Title: PG 18:0_18:1

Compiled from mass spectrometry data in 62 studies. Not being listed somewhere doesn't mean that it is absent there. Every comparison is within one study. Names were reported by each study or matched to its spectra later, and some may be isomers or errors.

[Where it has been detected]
- liver (Mus musculus): 5 studies
- blood plasma (Homo sapiens): 4 studies
- MIA PaCa-2 cells (Homo sapiens): 3 studies
- heart (Mus musculus): 3 studies
- brain (Mus musculus): 3 studies
- HEK293 cells (Homo sapiens): 2 studies
- left ventricle (Homo sapiens): 2 studies
- iPSC-derived microglia (Homo sapiens): 2 studies
- ear skin (Mus musculus): 2 studies
- blood plasma (Mus musculus): 2 studies
- basal ganglia (Mus musculus): 2 studies
- cerebellum (Mus musculus): 2 studies
- cerebral cortex (Mus musculus): 2 studies
- hippocampus (Mus musculus): 2 studies
- hypothalamus (Mus musculus): 2 studies
- medulla (Mus musculus): 2 studies
- midbrain (Mus musculus): 2 studies
- olfactory bulb (Mus musculus): 2 studies
- pons (Mus musculus): 2 studies
- thalamus (Mus musculus): 2 studies
- cerebrum (Mus musculus): 2 studies
- right ventricle (Ovis aries): 2 studies
- skeletal muscle (Bos taurus): 1 study
- whole body (Haemonchus contortus): 1 study
- MDA-MB-468 cells (Homo sapiens): 1 study
- K562 cells (Homo sapiens): 1 study
- subcutaneous adipose tissue (Homo sapiens): 1 study
- visceral adipose tissue (Homo sapiens): 1 study
- MDA-MB-231 cells (Homo sapiens): 1 study
- bone (Homo sapiens): 1 study
- fallopian tube epithelial cells (Homo sapiens): 1 study
- ovarian cancer cells (Homo sapiens): 1 study
- A375 cells (Homo sapiens): 1 study
- A549 cells (Homo sapiens): 1 study
- A549 cells (Homo sapiens with Rickettsia parkeri): 1 study
- hippocampus (Homo sapiens): 1 study
- HCT116 spheroids (Homo sapiens): 1 study
- HT-29 spheroids (Homo sapiens): 1 study
- U2OS cells (Homo sapiens): 1 study
- PANC-1 cells (Homo sapiens): 1 study
- blood (Homo sapiens): 1 study
- HAP1 cells (Homo sapiens): 1 study
- Hep3B cells (Homo sapiens): 1 study
- RCC4 cells (Homo sapiens): 1 study
- dorsolateral prefrontal cortex (Homo sapiens): 1 study
- liver (Macaca fascicularis): 1 study
- blood serum (Macaca fascicularis): 1 study
- hepatic portal vein serum (Macaca fascicularis): 1 study
- brain (Mesocricetus auratus): 1 study
- C2C12 cells (Mus musculus): 1 study
- adrenal gland (Mus musculus): 1 study
- brown adipose tissue (Mus musculus): 1 study
- eye (Mus musculus): 1 study
- feces (Mus musculus): 1 study
- kidney (Mus musculus): 1 study
- skeletal muscle (Mus musculus): 1 study
- small intestine (Mus musculus): 1 study
- testis (Mus musculus): 1 study
- blood plasma (Mus musculus with Plasmodium chabaudi): 1 study
- retina (Mus musculus): 1 study
- spleen B cells (Mus musculus): 1 study
- lung airways (Mus musculus): 1 study
- cultured kidney cells (Mus musculus): 1 study
- colon mucosa (Mus musculus): 1 study
- inguinal adipose tissue (Mus musculus): 1 study
- perigonadal adipose tissue (Mus musculus): 1 study
- liver tumor (Mus musculus): 1 study
- gastrocnemius muscle (Mus musculus): 1 study
- spinal cord (Mus musculus): 1 study
- bone marrow-derived macrophages (Mus musculus): 1 study
- cortex (Mus musculus): 1 study
- cultured cells (Mycoplasma mycoides): 1 study
- spleen (Myotis lucifugus): 1 study
- spleen (Myotis lucifugus with Pseudogymnoascus destructans): 1 study
- white adipose tissue (Myotis lucifugus): 1 study
- right ventricle (Rattus norvegicus): 1 study

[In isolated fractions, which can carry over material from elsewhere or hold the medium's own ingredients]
- frontal cortex, extracellular vesicles (Homo sapiens): 1 study
- heart, mitochondria (Mus musculus): 1 study

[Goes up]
- vemurafenib-resistant vs parental, in human A375 melanoma cells: 3-fold (n=4)
- 16 weeks vs 3 weeks old, in cerebellum of male and female C57BL/6NCrl mice: 1.8-fold (n=16)
- Spade vs wild type at 10 weeks, in ear skin of mice at 10 weeks of age: 2-fold (n=3)
- GBA1 knockout vs wild type, in human iPSC-derived microglia-like cells (iMG): 1.9-fold (n=3)
- monocrotaline with vehicle vs control, in right ventricular free wall of adult male rats: 3-fold (n=10)

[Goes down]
- 370 µM homocysteine for 24 h vs 100 µM methionine at 0 h, in human MDA-MB-468 breast cancer cells: 1.5-fold (n=4)
- SC144 vs vehicle, both in monocrotaline rats, in right ventricular free wall of adult male rats: 2.6-fold (n=10)

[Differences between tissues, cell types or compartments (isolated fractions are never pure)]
- cerebellum vs cerebral cortex, both 16 weeks old, in Mus musculus: 1.9-fold higher (n=16)
- hippocampus vs cerebral cortex, in brain regions of 92-week-old wild-type C57BL/6N mice: 1.6-fold lower (n=16)